**H9H433 (Ig-like domain-containing protein) in Macaca mulatta**

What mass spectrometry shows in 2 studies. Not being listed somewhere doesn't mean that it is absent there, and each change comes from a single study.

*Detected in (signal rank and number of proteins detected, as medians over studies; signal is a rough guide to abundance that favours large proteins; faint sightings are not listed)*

cerebrospinal fluid  no. 210 of 750 (1 study)
stomach  no. 1800 of 6600 (1 study)
femoral artery  no. 1900 of 3500 (1 study)